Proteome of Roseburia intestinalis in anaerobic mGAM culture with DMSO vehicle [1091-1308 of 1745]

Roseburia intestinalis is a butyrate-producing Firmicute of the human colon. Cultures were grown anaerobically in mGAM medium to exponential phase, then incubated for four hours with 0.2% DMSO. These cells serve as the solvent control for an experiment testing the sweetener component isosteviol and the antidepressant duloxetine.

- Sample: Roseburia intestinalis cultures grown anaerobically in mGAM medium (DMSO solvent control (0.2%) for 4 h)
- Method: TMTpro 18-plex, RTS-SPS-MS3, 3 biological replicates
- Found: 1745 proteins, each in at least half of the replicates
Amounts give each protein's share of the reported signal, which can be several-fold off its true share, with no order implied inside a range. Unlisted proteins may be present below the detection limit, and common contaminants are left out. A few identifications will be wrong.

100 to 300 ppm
- aroD, 3-dehydroquinate dehydratase [C7G8S5]
- atpE, ATP synthase subunit c [C7GCQ9]
- birA, Bifunctional ligase/repressor BirA [C7G5Q0]
- bltR, Multidrug-efflux transporter 2 regulator [C7GFV7]
- bspRIM, Cytosine-specific methyltransferase [C7G547]
- cobK, Precorrin-6A reductase [C7GA38]
- csm3, CRISPR system Cms endoribonuclease Csm3 [C7G6C5]
- csm4, CRISPR system Cms protein Csm4 [C7G6C4]
- cspA, Cold shock protein CspA [C7GAG9]
- cysD, Sulfate adenylyltransferase subunit 2 [C7G8H2]
- dxr, 1-deoxy-D-xylulose 5-phosphate reductoisomerase [C7GFX9]
- fabZ, 3-hydroxyacyl-[acyl-carrier-protein] dehydratase [C7G5K8]
- fbp, Fructose-1,6-bisphosphatase class 3 [C7GAJ3]
- flgB, Flagellar basal body rod protein FlgB [C7GBW6]
- fliM, Flagellar motor switch protein FliM [C7GBU8]
- glpK, Glycerol kinase [C7GAP8]
- gmk, Guanylate kinase [C7G7Q0]
- grpE, Protein GrpE [C7GAI1]
- holA, DNA polymerase III, delta subunit [C7GEH1]
- ispD, 2-C-methyl-D-erythritol 4-phosphate cytidylyltransferase [C7GF49]
- ispF, 2-C-methyl-D-erythritol 2,4-cyclodiphosphate synthase [C7G6V0]
- ispH, 4-hydroxy-3-methylbut-2-enyl diphosphate reductase [C7GDI0]
- larC, Pyridinium-3,5-bisthiocarboxylic acid mononucleotide nickel insertion protein [C7G7I0]
- lepB, Signal peptidase I [C7GGG3]
- map, Methionine aminopeptidase [C7G8Q5]
- mraZ, Transcriptional regulator MraZ [C7G7X8]
- mtnN, MTA/SAH nucleosidase [C7GD56]
- nagB, Glucosamine-6-phosphate deaminase [C7GBK5]
- nrdR, Transcriptional repressor NrdR [C7GF82]
- pdxT, Pyridoxal 5'-phosphate synthase subunit PdxT [C7GBJ8]
- potA, Spermidine/putrescine import ATP-binding protein PotA [C7GCE6]
- purM, Phosphoribosylformylglycinamidine cyclo-ligase [C7G6J9]
- pyrH, Uridylate kinase [C7GFX5]
- rfbD, dTDP-4-dehydrorhamnose reductase [C7G9K2]
- ROSINTL182_05049, HPt domain-containing protein [C7G592]
- ROSINTL182_05060, Cell division protein FtsX [C7G5A3]
- ROSINTL182_05216, Nodulation efficiency protein D [C7G5Q8]
- ROSINTL182_05232, Peptidase, S54 family [C7G5S3]
- ROSINTL182_05246, Putative flagellar protein FliS [C7G5T7]
- ROSINTL182_05256, Dockerin type I repeat protein [C7G5U7]
- ROSINTL182_05287, Transcriptional regulator, DeoR family [C7G5X8]
- ROSINTL182_05426, RelA/SpoT domain protein [C7G6B3]
- ROSINTL182_05429, ATPase_AAA_core domain-containing protein [C7G6B6]
- ROSINTL182_05465, HDIG domain protein [C7G6F2]
- ROSINTL182_05475, 4-O-beta-D-mannosyl-D-glucose phosphorylase [C7G6G2]
- ROSINTL182_05480, Transcriptional regulator, LacI family [C7G6G7]
- ROSINTL182_05485, CAAX amino terminal protease family protein [C7G6H2]
- ROSINTL182_05486, Bacterial capsule synthesis protein [C7G6H3]
- ROSINTL182_05534, ATPase [C7G6M0]
- ROSINTL182_05550, Resolvase, N-terminal domain protein [C7G6N5]
- ROSINTL182_05600, AAA-ATPase_like domain-containing protein [C7G6T5]
- ROSINTL182_05601, Glycosyltransferase, group 2 family protein [C7G6T6]
- ROSINTL182_05647, Putative catabolite control protein A [C7G6Y0]
- ROSINTL182_05716, Putative UDP-galactopyranose mutase [C7G749]
- ROSINTL182_05717, UDP-galactopyranose mutase [C7G750]
- ROSINTL182_05719, Aminotransferase [C7G752]
- ROSINTL182_05734, Recombination factor protein RarA [C7G767]
- ROSINTL182_05760, Uncharacterized protein [C7G793]
- ROSINTL182_05762, Glycosyltransferase, family 11 [C7G795]
- ROSINTL182_05771, Beta-1,6-galactofuranosyltransferase WbbI [C7G7A4]
- ROSINTL182_05784, DUF1653 domain-containing protein [C7G7B7]
- ROSINTL182_05787, TrkA N-terminal domain protein [C7G7C0]
- ROSINTL182_05796, Receptor family ligand-binding protein [C7G7C9]
- ROSINTL182_05797, Uncharacterized protein [C7G7D0]
- ROSINTL182_05829, UPF0291 protein ROSINTL182_05829 [C7G7F5]
- ROSINTL182_05848, Glycosyl transferase family 28 C-terminal domain-containing protein [C7G7H4]
- ROSINTL182_05888, ABC transporter, solute-binding protein [C7G7L4]
- ROSINTL182_05976, Glycosyltransferase, group 1 family protein [C7G7V2]
- ROSINTL182_06021, LysR substrate binding domain protein [C7G7Z7]
- ROSINTL182_06026, HAMP domain protein [C7G802]
- ROSINTL182_06038, ABC transporter, ATP-binding protein [C7G814]
- ROSINTL182_06043, ABC transporter, ATP-binding protein [C7G819]
- ROSINTL182_06047, Putative TIGR03943 family protein [C7G823]
- ROSINTL182_06048, CobW/P47K C-terminal domain protein [C7G824]
- ROSINTL182_06060, Lactamase_B domain-containing protein [C7G836]
- ROSINTL182_06085, Transcriptional regulator, Spx/MgsR family [C7G861]
- ROSINTL182_06099, Ribonuclease YxiD [C7G875]
- ROSINTL182_06106, Flagellar biosynthesis protein FlgM [C7G882]
- ROSINTL182_06127, ABC transporter, ATP-binding protein [C7G8A3]
- ROSINTL182_06144, DnaD domain protein [C7G8C0]
- ROSINTL182_06157, Peptidase, M23 family [C7G8D3]
- ROSINTL182_06214, HD domain protein [C7G8I8]
- ROSINTL182_06219, Radical SAM domain protein [C7G8J3]
- ROSINTL182_06259, Alpha-L-arabinofuranosidase domain protein [C7G8N3]
- ROSINTL182_06326, Peptidase, U32 family [C7G8V0]
- ROSINTL182_06327, Transposase, IS4 family [C7G8V1]
- ROSINTL182_06332, Glycosyl hydrolase, family 43 [C7G8V6]
- ROSINTL182_06363, Orn_Arg_deC_N domain-containing protein [C7G8Y7]
- ROSINTL182_06370, Stage 0 sporulation protein A homolog [C7G8Z4]
- ROSINTL182_06401, Xylosidase/arabinosidase [C7G925]
- ROSINTL182_06453, MTS domain-containing protein [C7G975]
- ROSINTL182_06499, Glycosyl hydrolase family 32 [C7G9C0]
- ROSINTL182_06523, ABC transporter, ATP-binding protein [C7G9E4]
- ROSINTL182_06524, Transport permease protein [C7G9E5]
- ROSINTL182_06528, Glycosyltransferase, group 1 family protein [C7G9E9]
- ROSINTL182_06531, AAA_15 domain-containing protein [C7G9F2]
- ROSINTL182_06537, O-antigen polymerase [C7G9F8]
- ROSINTL182_06560, Glycosyltransferase, group 1 family protein [C7G9I1]
- ROSINTL182_06582, Phosphocarrier, HPr family [C7G9K3]
- ROSINTL182_06586, Uncharacterized protein [C7G9K7]
- ROSINTL182_06592, ABC transporter, ATP-binding protein [C7G9L3]
- ROSINTL182_06651, Metal-dependent hydrolase [C7G9S2]
- ROSINTL182_06675, ABC transporter, permease protein [C7G9U5]
- ROSINTL182_06716, Nuclease SbcCD subunit C [C7G9Y6]
- ROSINTL182_06781, ABC transporter, ATP-binding protein [C7GA51]
- ROSINTL182_06835, Uncharacterized protein [C7GAA5]
- ROSINTL182_06864, TGc domain-containing protein [C7GAD4]
- ROSINTL182_06963, Serine/threonine protein phosphatase [C7GAN3]
- ROSINTL182_06976, FAD dependent oxidoreductase [C7GAP6]
- ROSINTL182_07020, SNF2 family N-terminal domain protein [C7GAU0]
- ROSINTL182_07045, Uncharacterized protein [C7GAW5]
- ROSINTL182_07085, Cation diffusion facilitator family transporter [C7GB01]
- ROSINTL182_07101, Molybdenum cofactor synthesis domain protein [C7GB17]
- ROSINTL182_07124, PUA domain-containing protein [C7GB40]
- ROSINTL182_07125, Nitroreductase family protein [C7GB41]
- ROSINTL182_07252, DUF3880 domain-containing protein [C7GBG8]
- ROSINTL182_07257, FlgN protein [C7GBH3]
- ROSINTL182_07275, Linear amide C-N hydrolase, choloylglycine hydrolase family protein [C7GBJ1]
- ROSINTL182_07299, Iron transport-associated domain protein [C7GBL5]
- ROSINTL182_07303, HD domain protein [C7GBL8]
- ROSINTL182_07313, ABC transporter, permease protein [C7GBM8]
- ROSINTL182_07319, TIGR00268 family protein [C7GBN4]
- ROSINTL182_07321, Putative phosphoglycolate phosphatase, bacterial [C7GBN6]
- ROSINTL182_07371, Type IV pilus assembly protein PilZ [C7GBT6]
- ROSINTL182_07372, CobQ/CobB/MinD/ParA nucleotide binding domain protein [C7GBT7]
- ROSINTL182_07386, Transporter, MotA/TolQ/ExbB proton channel family protein [C7GBV1]
- ROSINTL182_07416, Methyl-accepting chemotaxis protein signaling domain protein [C7GBY1]
- ROSINTL182_07486, TM2 domain protein [C7GC51]
- ROSINTL182_07563, Alkaline shock protein 23 [C7GCC7]
- ROSINTL182_07603, Beta-galactosidase [C7GCG6]
- ROSINTL182_07623, Oxidoreductase, NAD-binding domain protein [C7GCI5]
- ROSINTL182_07624, Hydrolyase, tartrate beta subunit/fumarate domain protein, Fe-S type [C7GCI6]
- ROSINTL182_07625, Hydrolyase, tartrate alpha subunit/fumarate domain protein, Fe-S type [C7GCI7]
- ROSINTL182_07626, Uncharacterized protein [C7GCI8]
- ROSINTL182_07637, HipA-like C-terminal domain-containing protein [C7GCJ9]
- ROSINTL182_07663, Fic family protein [C7GCM5]
- ROSINTL182_07736, DUF2974 domain-containing protein [C7GCT6]
- ROSINTL182_07741, DUF5717_N domain-containing protein [C7GCU1]
- ROSINTL182_07823, Class II Aldolase and Adducin domain protein [C7GD22]
- ROSINTL182_07849, Cysteine desulfurase [C7GD48]
- ROSINTL182_07855, ABC transporter, ATP-binding protein [C7GD54]
- ROSINTL182_07876, Pyrophosphate phospho-hydrolase [C7GD75]
- ROSINTL182_07896, Hydrolase, NUDIX family [C7GD95]
- ROSINTL182_07906, TIR domain-containing protein [C7GDA5]
- ROSINTL182_07955, GuKc domain-containing protein [C7GDF4]
- ROSINTL182_08077, MBOAT family protein [C7GDS5]
- ROSINTL182_08079, EDD domain protein, DegV family [C7GDS7]
- ROSINTL182_08089, Diguanylate cyclase (GGDEF) domain protein [C7GDT7]
- ROSINTL182_08090, Transcriptional regulator, GntR family [C7GDT8]
- ROSINTL182_08125, HAD hydrolase, family IA, variant 3 [C7GDX3]
- ROSINTL182_08133, Valyl-tRNA synthetase [C7GDY1]
- ROSINTL182_08139, ABC transporter, solute-binding protein [C7GDY7]
- ROSINTL182_08142, Transcriptional regulator, LacI family [C7GDZ0]
- ROSINTL182_08156, Hydrolase, NUDIX family [C7GE04]
- ROSINTL182_08157, ABC transporter, ATP-binding protein [C7GE05]
- ROSINTL182_08164, Uncharacterized protein [C7GE12]
- ROSINTL182_08199, ABC transporter, solute-binding protein [C7GE47]
- ROSINTL182_08241, Pyr_redox_2 domain-containing protein [C7GE89]
- ROSINTL182_08362, ATPase [C7GEL0]
- ROSINTL182_08405, N-acetylmuramoyl-L-alanine amidase [C7GEQ3]
- ROSINTL182_08407, Leucine-rich repeat domain-containing protein [C7GEQ5]
- ROSINTL182_08416, Putative iron-only hydrogenase system regulator [C7GER4]
- ROSINTL182_08427, Uncharacterized protein [C7GES5]
- ROSINTL182_08447, DUF1430 domain-containing protein [C7GEU5]
- ROSINTL182_08469, DUF624 domain-containing protein [C7GEW7]
- ROSINTL182_08471, Putative ACR, COG1399 [C7GEW9]
- ROSINTL182_08473, tRNA(Met) cytidine acetate ligase [C7GEX1]
- ROSINTL182_08477, IMP cyclohydrolase-like protein [C7GEX5]
- ROSINTL182_08504, AAA domain-containing protein [C7GF01]
- ROSINTL182_08507, DUF4194 domain-containing protein [C7GF04]
- ROSINTL182_08509, Isopentenyl-diphosphate delta-isomerase [C7GF06]
- ROSINTL182_08520, YheO-like protein [C7GF17]
- ROSINTL182_08525, DUF1016 domain-containing protein [C7GF22]
- ROSINTL182_08531, Uncharacterized protein [C7GF28]
- ROSINTL182_08578, CobW/P47K family protein [C7GF73]
- ROSINTL182_08582, Diguanylate cyclase (GGDEF) domain protein [C7GF77]
- ROSINTL182_08619, Uncharacterized protein [C7GFB4]
- ROSINTL182_08632, Phosphoglycerate mutase family protein [C7GFC7]
- ROSINTL182_08635, Flagellin [C7GFD0]
- ROSINTL182_08642, Toxin-antitoxin system, toxin component, Fic family [C7GFD7]
- ROSINTL182_08649, Cytidylate kinase [C7GFE3]
- ROSINTL182_08676, YhgE/Pip domain protein [C7GFG9]
- ROSINTL182_08727, ABC transporter, solute-binding protein [C7GFM0]
- ROSINTL182_08732, Carbohydrate binding domain protein [C7GFM5]
- ROSINTL182_08807, Uncharacterized protein [C7GFV0]
- ROSINTL182_08809, 6-O-methylguanine DNA methyltransferase, DNA binding domain protein [C7GFV2]
- ROSINTL182_08864, Ribosome maturation factor RimP family protein [C7GG04]
- ROSINTL182_08898, Uncharacterized protein [C7GG36]
- ROSINTL182_08900, DUF45 domain-containing protein [C7GG38]
- ROSINTL182_08913, Caspase domain protein [C7GG51]
- ROSINTL182_09042, Branched-chain amino acid ABC transporter, permease protein [C7GGH4]
- ROSINTL182_09047, Oligopeptide/dipeptide ABC transporter, ATP-binding protein domain protein [C7GGH9]
- ROSINTL182_09049, Solute-binding protein family 5 domain-containing protein [C7GGI1]
- ROSINTL182_09051, Peptidase C39-like domain-containing protein [C7GGI3]
- ROSINTL182_09065, IgA Peptidase M64 [C7GGJ7]
- ROSINTL182_09096, DnaB_bind domain-containing protein [C7GGM7]
- ROSINTL182_09117, HATPase_c_5 domain-containing protein [C7GGP6]
- ROSINTL182_09119, Uncharacterized protein [C7GGP8]
- ROSINTL182_09128, Prepilin peptidase dependent protein A [C7GGQ7]
- ROSINTL182_09129, Uncharacterized protein [C7GGQ8]
- ROSINTL182_09183, Protein phosphatase 2C [C7GGW2]
- ROSINTL182_09280, HATPase_c_5 domain-containing protein [C7GH59]
- ROSINTL182_09362, Phosphoglycerate mutase family protein [C7GHE1]
- ROSINTL182_09384, FlxA-like protein [C7GHG3]
- ROSINTL182_09415, AAA_15 domain-containing protein [C7GHJ4]
- ROSINTL182_09437, ABC transporter, ATP-binding protein [C7GHL6]
- ROSINTL182_09535, DUF4062 domain-containing protein [C7GHW4]
- rsgA, Small ribosomal subunit biogenesis GTPase RsgA [C7GGW4]
- rsmH, Ribosomal RNA small subunit methyltransferase H [C7G7X7]
- rsmI, Ribosomal RNA small subunit methyltransferase I [C7G999]
- ruvB, Holliday junction ATP-dependent DNA helicase RuvB [C7G7G2]
- sdaAA, L-serine dehydratase [C7GB32]
- secE, Preprotein translocase, SecE subunit [C7G6S8]
- spoVG, Putative septation protein SpoVG [C7G8C5]
- truA, tRNA pseudouridine synthase A [C7G6I2]
- uxuA, Mannonate dehydratase [C7G9P7]
- whiA, Probable cell division protein WhiA [C7G5E1]
- xfp, Probable phosphoketolase [C7G8L8]